== 6-Keto-prostaglandin F1alpha ==

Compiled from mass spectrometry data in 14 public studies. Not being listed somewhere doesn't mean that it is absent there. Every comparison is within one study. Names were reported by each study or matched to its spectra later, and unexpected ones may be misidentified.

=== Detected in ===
  blood plasma (Homo sapiens) — 3 studies
  lung (Mus musculus) — 2 studies
  liver (Mus musculus) — 2 studies
  MDCK cells (Canis lupus familiaris) — 1 study
  colon mucosa (Homo sapiens) — 1 study
  kidney (Mus musculus) — 1 study
  lung airways (Mus musculus) — 1 study
  cultured kidney cells (Mus musculus) — 1 study
  colon mucosa (Mus musculus) — 1 study
  blood plasma (Mus musculus) — 1 study

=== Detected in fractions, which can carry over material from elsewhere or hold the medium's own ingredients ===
  dermal fibroblasts, culture medium (Mus musculus) — 1 study

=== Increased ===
  Ift88 knockout vs Ift88 rescue, in mouse Ift88-null kidney cells: 2.3x (n=6)
  wild-type cPLA2α virus vs CMV control virus, in cPLA2α knockout, in culture medium of primary dermal fibroblasts from mice: 67x (n=3)
  tx-j Atp7b mutant (Wilson disease model) vs C3H control, in liver of 16-week-old C3H mice: 3.5x (n=12)

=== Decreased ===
  50 nM pyrrophenone vs untreated, wild type, in culture medium of primary dermal fibroblasts from mice: 140x (n=3)
  knock-in mutant cPLA2α virus vs CMV control virus, in cPLA2α knockout, in culture medium of primary dermal fibroblasts from mice: 3.8x (n=3)
  house dust mite sensitization vs saline, filtered air, in microdissected lung airways of adult female BALB/c mice: 4.4x (n=8)